## TAPT1 (Transmembrane anterior posterior transformation protein 1 homolog) in Homo sapiens

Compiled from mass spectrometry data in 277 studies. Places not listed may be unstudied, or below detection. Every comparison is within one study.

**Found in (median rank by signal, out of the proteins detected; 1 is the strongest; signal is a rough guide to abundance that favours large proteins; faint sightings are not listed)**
- vertebra: no. 260 of 5700 (1 study)
- skull: no. 250 of 5100 (1 study)
- pelvis: no. 270 of 5400 (1 study)
- pelvis bone marrow: no. 620 of 5500 (1 study)
- exocrine pancreas parenchyma: no. 810 of 5900 (1 study)
- vertebra bone marrow: no. 920 of 5400 (1 study)
- skull bone marrow: no. 1300 of 4300 (1 study)
- Merkel cell carcinoma xenograft tumor (Homo sapiens with Mus musculus): no. 2300 of 11000 (1 study)
- iPSC-derived astrocytes: no. 1700 of 6100 (2 studies, 690 to 2800)
- pancreatic stroma: no. 1700 of 5300 (1 study)
- TT cells: no. 2200 of 8100 (1 study)
- liver spheroids: no. 1900 of 5900 (1 study)
- macrophages: no. 1500 of 3600 (2 studies, 1200 to 1800)
- adrenal gland: no. 2100 of 6900 (2 studies, 2000 to 2200)
- iPSC-derived neural cells: no. 2600 of 8300 (1 study)
- skin tumor: no. 2300 of 6500 (1 study)
- temporal artery: no. 1900 of 4200 (1 study)
- occipital artery: no. 1900 of 4200 (1 study)
- medulloblastoma: no. 2700 of 8200 (1 study)
- medulloblastoma tumor: no. 2700 of 8300 (1 study)
- MUTZ-3 cells: no. 2000 of 4200 (1 study)
- NALM-6 cells: no. 2700 of 8100 (1 study)
- substantia nigra: no. 2200 of 5200 (1 study)
- glioblastoma primary cells: no. 1700 of 3200 (1 study)
- iPSC-derived dopaminergic neurons: no. 2900 of 8800 (1 study)
- blood platelets: no. 1900 of 3700 (2 studies)
- hepatocytes: no. 2100 of 4500 (5 studies, 1400 to 2600)
- pancreatic islets: no. 2700 of 6900 (1 study)
- hepatic stellate cells: no. 2600 of 6400 (1 study)
- brain: no. 2700 of 6300 (1 study)
- bile duct: no. 2300 of 4600 (1 study)
- Purkinje cells: no. 2000 of 3400 (1 study)
- cerebral cortex: no. 2600 of 5600 (3 studies, 2600 to 3300)
- Huh7 cells (Homo sapiens with MERS coronavirus): no. 2900 of 6900 (1 study)
- skeletal muscle: no. 2100 of 3600 (4 studies, 1000 to 3100)
- skin fibroblasts: no. 3100 of 7300 (2 studies, 660 to 5500)
- heart: no. 2400 of 4200 (1 study)
- GSC456 glioblastoma stem cells: no. 3100 of 7000 (1 study)
- K029A cells: no. 2900 of 6300 (1 study)
- U937 cells: no. 3000 of 6400 (3 studies, 2900 to 4300)
- blood: no. 2200 of 3400 (1 study)
- prostate cancer organoids: no. 3200 of 7100 (1 study)
- primary hepatocytes: no. 2800 of 5400 (2 studies, 2700 to 3000)
- temporal cortex: no. 2700 of 4800 (2 studies, 2400 to 3000)
- iPSC-derived microglia: no. 3200 of 6700 (2 studies, 2300 to 4200)
- soleus muscle: no. 2400 of 3600 (1 study)
- liver: no. 2800 of 5000 (12 studies, middle half 2600 to 3300)
- NCI-H660 cells: no. 3900 of 9500 (1 study)
- Flp-In T-REx 293 cells: no. 3700 of 8300 (1 study)
- mammary xenograft tumor (Homo sapiens with Mus musculus): no. 3700 of 8100 (1 study)
- MRC-5 cells: no. 3100 of 5900 (1 study)
- MRC-5 cells (Homo sapiens with Simian adenovirus Y25 with Severe acute respiratory syndrome coronavirus 2): no. 3100 of 5900 (1 study)
- hepatocyte spheroids: no. 2500 of 3700 (1 study)
- U-87 MG cells: no. 3700 of 7900 (2 studies, 2800 to 4500)
- MM.1S cells: no. 3400 of 6800 (3 studies, 1000 to 4500)
- 2-cell embryo: no. 3200 of 6100 (1 study)
- pancreas: no. 3300 of 6200 (1 study)
- D283 Med cells: no. 4100 of 9600 (1 study)
- A673 cells: no. 3300 of 6300 (1 study)
- SU.86.86 cells: no. 3800 of 7900 (1 study)
- granulosa cells: no. 2900 of 4600 (1 study)
- HFFF-TERT fibroblasts (Homo sapiens with Human betaherpesvirus 5): no. 3800 of 7800 (1 study)
- blood neutrophils: no. 3000 of 5000 (1 study)
- exocrine pancreas: no. 3600 of 6700 (1 study)
- entorhinal cortex: no. 3000 of 4800 (1 study)
- prefrontal cortex: no. 4100 of 8500 (1 study)
- PEO1 cells: no. 3500 of 6300 (1 study)
- N/TERT-1 keratinocytes: no. 3700 of 6900 (1 study)
- proximal tubular epithelial cells: no. 3600 of 6400 (1 study)
- CA1 region of hippocampus: no. 3300 of 5300 (1 study)
- LNCaP cells: no. 3700 of 6700 (3 studies, 860 to 4700)
- HFFF-TERT fibroblasts (Homo sapiens with human cytomegalovirus): no. 3400 of 5800 (1 study)
- thoracic aorta: no. 3700 of 6800 (1 study)
- Burkitt lymphoma tumor: no. 3200 of 4900 (1 study)
- Jurkat cells: no. 4000 of 7600 (6 studies, 3100 to 4900)
- perirhinal cortex: no. 3200 of 4900 (1 study)
- COR-L24 cells: no. 4200 of 8500 (1 study)
- iPSC-derived neurons: no. 3800 of 6900 (3 studies, 3500 to 4500)
- MCF7 cells: no. 4100 of 8000 (2 studies, 2500 to 5700)
- white matter: no. 3800 of 6900 (1 study)
- VL-17A cells: no. 3600 of 6100 (1 study)
- THP-1 macrophages: no. 3700 of 6300 (2 studies, 2800 to 4600)
- SW1463 cells: no. 4300 of 8600 (1 study)
- monocyte-derived macrophages: no. 3700 of 6300 (2 studies, 3400 to 4000)
- fibroblasts (Homo sapiens with human cytomegalovirus): no. 3800 of 6600 (1 study)
- HCT116 cells: no. 4700 of 9700 (2 studies, 2300 to 7100)
- K562 cells: no. 4200 of 7700 (7 studies, 2800 to 5700)
- DU145 cells: no. 3700 of 6000 (1 study)
- iPSC-derived astrocytes (Homo sapiens with JC polyomavirus): no. 4200 of 7600 (1 study)
- OV231 cells: no. 4000 of 7200 (1 study)
- Huh7 cells (Homo sapiens with Severe acute respiratory syndrome coronavirus 2): no. 4200 of 7600 (1 study)
- cervical squamous cell carcinoma cells: no. 3800 of 6300 (1 study)
- cultured breast cell line: no. 4000 of 6900 (1 study)
- fibroblasts: no. 4200 of 7500 (2 studies, 4100 to 4200)
- HL-60 cells: no. 3600 of 5700 (1 study)
- SW620 cells: no. 4100 of 7200 (2 studies, 3000 to 5300)
- T-REx-293 cells: no. 4600 of 8900 (1 study)
- neutrophils: no. 3400 of 5000 (1 study)
- cerebral organoids: no. 4300 of 7800 (1 study)
- LGG275 astrocytoma cells: no. 3500 of 5300 (1 study)
- cultured cancer cells: no. 4400 of 8300 (1 study)
- melanoma: no. 4200 of 7400 (2 studies, 3500 to 4900)
- HPAC cells: no. 3800 of 6100 (1 study)
- patient-derived tumoroids: no. 4000 of 6600 (1 study)
- MEG-01 cells: no. 4200 of 7300 (2 studies, 3600 to 4700)
- CD4+ T cells: no. 4300 of 7700 (2 studies, 3700 to 5000)
- prostate cancer cells: no. 4500 of 8400 (2 studies, 4100 to 4900)
- peripheral blood mononuclear cells: no. 3900 of 6300 (3 studies, 3700 to 4200)
- Calu-3 cells (Homo sapiens with Severe acute respiratory syndrome coronavirus 2): no. 4300 of 7400 (1 study)
- fibroblasts (Homo sapiens with Murine respirovirus): no. 4200 of 7300 (1 study)
- MDA-MB-231 cells: no. 4800 of 9400 (3 studies, 4400 to 5000)
- T cells: no. 3600 of 5100 (1 study)
- HEK293T cells: no. 4500 of 8100 (4 studies, 3400 to 6000)
- sperm: no. 4100 of 6800 (2 studies, 3400 to 4900)
- PSN1 cells: no. 4700 of 8900 (1 study)
- astrocytes: no. 3800 of 5600 (1 study)
- NCI-H929 cells: no. 4700 of 8500 (1 study)
- breast: no. 4400 of 7300 (1 study)
- kidney: no. 4100 of 6400 (1 study)
- OVCAR-3 cells: no. 4700 of 8700 (2 studies, 4200 to 5300)
- LS180 cells: no. 5300 of 11000 (1 study)
- astrocytes (Homo sapiens with Severe acute respiratory syndrome coronavirus 2): no. 3800 of 5600 (1 study)
- GP2d cells: no. 4100 of 6200 (1 study)
- A549 cells (Homo sapiens with Influenza A virus): no. 4900 of 8800 (2 studies, 4500 to 5300)
- retinal pigment epithelium: no. 4400 of 7100 (1 study)
- NB1 cells: no. 4800 of 8300 (2 studies, 3500 to 6100)
- EGI-1 cells: no. 4000 of 5800 (1 study)
- HT-29 cells: no. 4300 of 6700 (2 studies, 2400 to 6300)
- cortical organoids: no. 4100 of 6100 (1 study)
- MCF10A cells: no. 4600 of 7200 (3 studies, 3200 to 5600)
- hippocampal graft (Homo sapiens with Mus musculus): no. 4700 of 7600 (1 study)
- WM239A cells: no. 4600 of 7200 (1 study)
- left ventricle: no. 4400 of 6700 (2 studies, 4300 to 4500)
- Huh7 cells: no. 4800 of 7900 (6 studies, 3300 to 5300)
- HMy2.C1R cells: no. 4800 of 7700 (1 study)
- SK-MEL-28 cells: no. 5700 of 11000 (1 study)
- H460 cells: no. 4400 of 6500 (1 study)
- Huh7 cells (Homo sapiens with SARS coronavirus): no. 4400 of 6500 (1 study)
- THP-1 macrophages (Homo sapiens with Vaccinia virus): no. 4700 of 7200 (1 study)
- HEK293 cells: no. 5100 of 8700 (9 studies, middle half 4800 to 5700)
- valve interstitial cells: no. 4800 of 7600 (1 study)
- HT-1080 cells: no. 5100 of 8500 (2 studies)
- leukemic stem/progenitor cells: no. 4900 of 7800 (1 study)
- SH-SY5Y cells: no. 5200 of 8700 (7 studies, 1400 to 6700)
- colon goblet cells: no. 4600 of 6800 (1 study)
- glioblastoma: no. 5100 of 8300 (2 studies, 4300 to 5900)
- 293T cells (Homo sapiens with Severe acute respiratory syndrome coronavirus 2): no. 4900 of 7600 (1 study)
- ARPE-19 cells: no. 5100 of 8300 (1 study)
- MDA-MB-468 cells: no. 5800 of 11000 (1 study)
- 293T cells: no. 4900 of 7600 (1 study)
- induced neurons: no. 4900 of 7600 (3 studies, 3400 to 5300)
- fibroblasts (Homo sapiens with Human betaherpesvirus 5): no. 4700 of 6900 (1 study)
- transplanted colon organoids: no. 4600 of 6700 (1 study)
- lung: no. 5700 of 9800 (2 studies, 5300 to 6000)
- mobilized peripheral blood CD34+ cells: no. 5200 of 8300 (1 study)
- SaOS-2 cells: no. 4800 of 7000 (1 study)
- colon organoids: no. 4800 of 6800 (1 study)
- HAP1 cells: no. 5300 of 8600 (3 studies, 4500 to 6600)
- osteosarcoma cells: no. 4900 of 7100 (1 study)
- BE(2)-C cells: no. 5000 of 7400 (1 study)
- A375 cells: no. 5200 of 8000 (3 studies, 3400 to 6100)
- lentoid bodies: no. 5400 of 8700 (1 study)
- PC-3 cells: no. 5300 of 8300 (2 studies, 4700 to 5900)
- MEL202 R625G-DEG cells: no. 5200 of 7900 (1 study)
- BT-20 cells: no. 5300 of 8100 (1 study)
- SK-N-BE(2) cells: no. 5100 of 7600 (1 study)
- SEM cells: no. 5300 of 8100 (1 study)
- LM2 cells: no. 5100 of 7400 (1 study)
- KCNR cells: no. 5700 of 8700 (1 study)
- MAST109 cells: no. 5700 of 8700 (1 study)
- A549 cells: no. 5500 of 8000 (6 studies, 4100 to 5700)
- SW480 cells: no. 5500 of 7900 (1 study)
- PANC-1 cells: no. 5700 of 8400 (1 study)
- HEK293 Flp-In cells: no. 5700 of 8400 (1 study)
- Mast97 cells: no. 5800 of 8700 (1 study)
- iPSC-derived cardiomyocytes: no. 5900 of 8800 (2 studies, 4500 to 7300)
- KYSE-270 cells: no. 5800 of 8300 (1 study)
- colorectal tumor: no. 6600 of 10000 (1 study)
- U2OS cells: no. 6400 of 9300 (2 studies, 6100 to 6800)

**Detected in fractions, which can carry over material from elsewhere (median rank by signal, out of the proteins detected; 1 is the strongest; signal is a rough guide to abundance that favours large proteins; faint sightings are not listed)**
- virions (Zaire ebolavirus with Homo sapiens): no. 360 of 3300 (1 study)
- adipocytes, mitochondria: no. 340 of 2000 (1 study)
- glioblastoma cells, mitochondria-associated membranes: no. 2100 of 7500 (1 study)

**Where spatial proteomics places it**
- endoplasmic reticulum (UniProt gives cytoplasm and cytoskeleton): Flp-In 293 cells, U2OS cells, HEK293 cells, SGBS adipocytes, THP-1 cells, A549 cells
- endoplasmic reticulum, including peroxisome (UniProt gives cytoplasm and cytoskeleton): HCC827 cells, NCI-H322 cells, U251 cells

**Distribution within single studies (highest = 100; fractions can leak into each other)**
- HCC1954 cells 100, HCC1569 cells 81, HCC1187 cells 81, HCC1937 cells 78, down to BT-549 cells 50
- HCC1419 cells 100, T47D cells 74, MDA-MB-157 cells 68, BT-20 cells 53, down to CAL-51 cells 31
- hepatocytes 100, hepatic stellate cells 25, Kupffer cells 16, liver sinusoidal endothelial cells 3
- 380 cells 100, NALL-1 cells 93, REH cells 82, KOPN-8 cells 82, down to CCRF-SB cells 21
- TT cells 100, SU.86.86 cells 36, COR-L24 cells 30, KYSE-270 cells 9
- fractions of HEK293T cells: REEP5-positive ER membrane vesicles 100, microsomes 22, whole 10
- fractions of HEK293T cells: SEC61b-positive ER membrane vesicles 100, microsomes 15, whole 5
- fractions of MDA-MB-231 cells: motile vesicles 100, large extracellular vesicles 85, blebbisomes 68, small extracellular vesicles 9

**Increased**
- 22Rv1 prostate cancer cells vs benign RWPE-1 cells, both in MEM — human 22Rv1 prostate cancer cells vs human RWPE-1 benign prostate epithelial cells — 1.5× (n=3)
- ITM2B knockdown vs control — migrasomes purified from human 786-O renal carcinoma cells — 2× (n=3)
- 3D culture vs 2D adherent culture, control shGFP cells — human A673 Ewing sarcoma cells — 1.3× (n=3)
- osteogenic induction for 14 days vs growth medium (day 0), mock control cells — human ASC/TERT1 adipose-derived mesenchymal stem cells carrying an empty vector — quantified only in mock day 14 (n=3)
- alpha variant SARS-CoV-2 (7 days) vs not infected — human Calu-3 lung adenocarcinoma cells — 1.4× (n=3)
- cortical organoids (IDMA medium) vs undifferentiated iPSCs — 10-week cortical organoids differentiated from human induced pluripotent stem cells vs human induced pluripotent stem cells (UCLiOO017-A-1 line) — quantified only in IDMA organoid (n=3)
- cortical organoids (BrainPhys medium) vs undifferentiated iPSCs — 10-week cortical organoids differentiated from human induced pluripotent stem cells vs human induced pluripotent stem cells (UCLiOO017-A-1 line) — quantified only in BrainPhys organoid (n=3)
- 14 days of differentiation (PBS) vs undifferentiated — human neural stem cells differentiated in culture for 14 days vs human neural stem cells in culture — 1.6× (n=3)
- embryoid body differentiation vs undifferentiated stem cells — embryoid bodies differentiated from human HS980 embryonic stem cells vs human HS980 embryonic stem cells — 1.3× (n=3)
- BI03058451 (1 µM, 24 h) vs DMSO — human HEK293 cells — 1.3× (n=3)
- chronic heat stress 39 °C for 4 days vs 37 °C, wild type — human HEK293T cells — 1.6× (n=3)
- chronic heat stress 39 °C for 4 days vs 37 °C, Hsp90α knockout — human HEK293T cells — 1.8× (n=3)
- chronic heat stress 39 °C for 4 days vs 37 °C, Hsp90β knockout — human HEK293T cells — 1.6× (n=3)
- HNF4A DNA-binding domain deletion vs wild type, at day 16 — immature hepatocytes (day 16 of differentiation) derived from human embryonic stem cells — 1.6× (n=4)
- serum starvation (0.01% FBS, 1 day) vs complete medium — proliferative early-passage human IMR90 lung fibroblasts — 1.5× (n=3)
- Ngn2-induced neurons (18 days) vs hiPSCs — human hiPSC-derived Ngn2-induced neurons vs human hiPSCs — 4.1× (n=2)
- day 1 vs day 0 of neuronal differentiation — H9 human embryonic stem cells differentiating into induced neurons by NGN2 induction — 1.7× (n=2)
- day 2 vs day 0 of neuronal differentiation — H9 human embryonic stem cells differentiating into induced neurons by NGN2 induction — 2.2× (n=2)
- day 4 vs day 0 of neuronal differentiation — H9 human embryonic stem cells differentiating into induced neurons by NGN2 induction — 2.6× (n=2)
- day 6 vs day 0 of neuronal differentiation — H9 human embryonic stem cells differentiating into induced neurons by NGN2 induction — 3.3× (n=2); this study has 3 more such comparisons
- day 7 of neuronal induction vs undifferentiated iPSCs — human iPSC-derived cells carrying doxycycline-inducible NGN2, cultured feeder-free — 9.1× (n=3)
- day 14 of neuronal induction vs undifferentiated iPSCs — human iPSC-derived cells carrying doxycycline-inducible NGN2, cultured feeder-free — 10× (n=3)
- day 60 vs day 5 of maturation, wild type — human iPSC-derived cardiomyocytes — 5.2× (n=3)
- day 60 vs day 5 of maturation, cTnC D65A mutant — human iPSC-derived cardiomyocytes — 3.7× (n=3)
- day 7 of neuronal differentiation vs undifferentiated iPSCs — human KOLF2.1J iPSCs differentiated into neurons in culture — 5.7× (n=5)
- day 10 of neuronal differentiation vs undifferentiated iPSCs — human KOLF2.1J iPSCs differentiated into neurons in culture — 5.3× (n=5)
- day 14 of neuronal differentiation vs undifferentiated iPSCs — human KOLF2.1J iPSCs differentiated into neurons in culture — 5.1× (n=5)
- day 21 of neuronal differentiation vs undifferentiated iPSCs — human KOLF2.1J iPSCs differentiated into neurons in culture — 5.9× (n=5)
- day 28 of neuronal differentiation vs undifferentiated iPSCs — human KOLF2.1J iPSCs differentiated into neurons in culture — 4.5× (n=5)
- day 4 of differentiation vs day 0 iPSCs — human Ff-I01 iPSCs differentiated into hepatocyte-like cells in 2D culture — 2.1× (n=2)
- day 7 of differentiation vs day 0 iPSCs — human Ff-I01 iPSCs differentiated into hepatocyte-like cells in 2D culture — 4.5× (n=3)
- day 9 of differentiation vs day 0 iPSCs — human Ff-I01 iPSCs differentiated into hepatocyte-like cells in 2D culture — 7.2× (n=3)
- day 11 of differentiation vs day 0 iPSCs — human Ff-I01 iPSCs differentiated into hepatocyte-like cells in 2D culture — 6.1× (n=3); this study has 3 more such comparisons
- compound T (48 h) vs DMSO — human LNCaP cells — 1.6× (n=3)
- CL1-5 cell line vs CL1-0 cell line — membrane proteins from human lung adenocarcinoma cell lines — 4.3× (n=3)
- long-term estrogen-deprived (LTED) vs parental, both serum-starved and unstimulated — human MCF7 breast cancer cells — 2.6× (n=3)
- tamoxifen-resistant (TAMR) vs parental, both serum-starved and unstimulated — human MCF7 breast cancer cells — 2× (n=3)
- long-term estrogen-deprived (LTED) cells in their own estrogen-free medium vs parental cells in normal medium — human MCF7 breast cancer cells — 6× (n=3)
- tamoxifen-resistant (TAMR) cells with 4-hydroxytamoxifen vs parental cells in normal medium — human MCF7 breast cancer cells — 2.8× (n=3)
- long-term estrogen deprivation vs parental regular medium — human MCF7 breast cancer cells — 4.5× (n=3)
- 500 nM brequinar (7 days) vs DMSO — human PaTu-8902 pancreatic cancer cells — 1.5× (n=3)
- 5 uM brequinar (7 days) vs DMSO — human PaTu-8902 pancreatic cancer cells — 1.9× (n=3)
- CTCF degradation by IAA (48 h) vs untreated — human SEM B-cell acute lymphoblastic leukemia cells carrying an auxin-inducible degron on CTCF — 2.4× (n=3)
- differentiated vs undifferentiated, wild type — human SH-SY5Y neuroblastoma cells — quantified only in Diff WT (n=3)
- FT671 vs DMSO, undifferentiated — human SH-SY5Y neuroblastoma cells — quantified only in Undiff FT671 (n=3)
- differentiation for 10 days vs undifferentiated, wild type — human SH-SY5Y neuroblastoma cells — 2× (n=3)
- PMA-differentiated M0 macrophages vs undifferentiated THP-1 monocytes — PMA-differentiated human THP-1 macrophages vs human THP-1 cells — 2.1× (n=3)
- DON vs untreated — human U1 promonocytic cells latently infected with HIV-1 — 1.4× (n=3)
- aging vs control — human WI-38 fibroblast cells — 2×

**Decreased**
- EBV infection (2 days) vs uninfected — primary B cells isolated from human peripheral blood and cultured — 1.6× (n=3)
- EBV infection (4 days) vs uninfected — primary B cells isolated from human peripheral blood and cultured — 2.4× (n=3)
- EBV infection (7 days) vs uninfected — primary B cells isolated from human peripheral blood and cultured — 2.8× (n=3)
- EBV infection (14 days) vs uninfected — primary B cells isolated from human peripheral blood and cultured — 2.9× (n=3)
- EBV infection (28 days) vs uninfected — primary B cells isolated from human peripheral blood and cultured — 3.1× (n=3)
- triple-negative breast tumor vs matched adjacent non-tumor tissue — surgically resected breast tissue from patients with triple-negative breast cancer — 1.7× (n=9)
- neoplastic parenchyma vs histologically healthy acinar parenchyma — microdissected parenchymal regions of pancreas from pancreatic ductal adenocarcinoma patients — 3.1× (n=9)
- invasive carcinoma vs FOXJ1-negative epithelium — laser-microdissected epithelial cells from human fallopian tube lesions and high-grade serous carcinoma — 1.7× (n=6)
- diclofenac vs DMSO vehicle — human HepG2 hepatoma cells — 2× (n=3)
- iPSC 201B7 vs parental dermal fibroblasts — human induced pluripotent stem cells 201B7 vs human dermal fibroblasts HDF1388 in culture — 4× (n=3)
- imatinib-resistant ImR vs parental K562, both drug-free — human K562 chronic myeloid leukemia cells and their imatinib-resistant derivative ImR — 1.3× (n=4)
- hepatocellular carcinoma tumor vs adjacent non-tumor tissue — liver tissue from patients with hepatocellular carcinoma — 2.9× (n=124)
- squamous cell carcinoma vs adenocarcinoma — early-stage non-small cell lung cancer tumours — 1.4× (n=32)
- large cell carcinoma vs adenocarcinoma — early-stage non-small cell lung cancer tumours — 1.3× (n=22)

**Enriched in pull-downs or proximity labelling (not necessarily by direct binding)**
- ZDHHC20(Y181G) vs wild-type ZDHHC20, both labelled with 18-Bz probe — probe-labelled, click-enriched proteins from human HEK293T cells overexpressing ZDHHC20 — 2.2× (n=4)
- FAM134B BiCAP pull-down vs control vector pull-down — anti-GFP BiCAP pull-downs from human HEK293T cells co-expressing V1 and V2 constructs — quantified only in FAM134B (n=3)
- with hydroxylamine vs without hydroxylamine — acyl-biotin exchange pull-downs from human HEK293T cells — quantified only in with hydroxylamine (n=2)
- PLD3-FLAG pull-down vs untagged PLD3 control — anti-FLAG pull-downs from human HEK293T cells co-expressing PLD3 and FICD — quantified only in PLD3-FLAG bait (n=3)
- FICD-FLAG pull-down vs untagged FICD control — anti-FLAG pull-downs from human HEK293T cells co-expressing FICD and PLD3 — quantified only in FICD-FLAG bait (n=3)
- TurboID-TMEM120A vs TurboID-NES — streptavidin pull-downs from ER membrane fractions of human HEK293T cells treated with oleic acid — 9.1× (n=3)
- mEGFP-SEC22B pull-down vs mEGFP alone pull-down — GFP-Trap pull-downs from lentivirally transduced human HUVECs — quantified only in SEC22B-GFP (n=3)
- GFP-TSPN6 pull-down vs GFP alone — anti-GFP pull-downs from human MCF-7 cells overexpressing GFP-tagged proteins vs anti-GFP pull-downs from human MCF-7 cells overexpressing GFP — quantified only in GFP-TSPN6 (n=4)
- NS4A BioID vs negative control — BioID proximity-labelled proteins from human T-REx HEK293 cells — 15× (n=4)
- NS4B BioID vs negative control — BioID proximity-labelled proteins from human T-REx HEK293 cells — 8.5× (n=4)

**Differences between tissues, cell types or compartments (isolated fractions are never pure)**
- late vs early endosomes, infected without amphotericin B — Homo sapiens A549 cells — 1.7× lower (n=3)
- density fraction 4 (endo-lysosomal-enriched EVs) vs fraction 1 (plasma membrane-enriched EVs) — extracellular vesicles isolated by density gradient from postmortem brain tissue of individuals with Alzheimer's disease — 4.1× higher (n=8)
- membrane/organelle fraction vs cytosol, resting cells — Homo sapiens CD4+ T cells — 5.1× higher (n=3)
- isolated cerebral vessels vs bulk cortical tissue — cortical brain tissue of healthy adult humans — 2.3× higher (n=4)
- hepatic stellate cells vs hepatocytes — Homo sapiens — 3.8× lower (n=3)
- liver sinusoidal endothelial cells vs hepatocytes — Homo sapiens — 29× lower (n=3)
- MoVes vs small EVs — extracellular vesicles from human MDA-MB-231 breast cancer cells — 11× higher (n=3)
- islets vs exocrine tissue, non-pregnant — Homo sapiens — 1.5× higher (n=6)
- type II vs type I fibers, before training — Homo sapiens skeletal muscle — 2.7× higher (n=12)
- type II vs type I fibers, before training — Homo sapiens skeletal muscle — 2.5× higher (n=12)

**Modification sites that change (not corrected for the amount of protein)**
- T475 phosphorylation (Q6NXT6): vvDD-IL2 vaccinia virus infection vs mock — human PANC-1 pancreatic carcinoma cells — 1.9× lower (n=4)
- T529 phosphorylation (Q6NXT6): Salmonella infection (30 min) vs uninfected — human HCT116 cells — 3.8× higher (n=3)
- T529 phosphorylation (Q6NXT6): Salmonella infection (2 h) vs uninfected — human HCT116 cells — 3.6× higher (n=3)
- T529 phosphorylation (Q6NXT6): vvDD-IL2 vaccinia virus infection vs mock — human PANC-1 pancreatic carcinoma cells — 1.4× higher (n=4)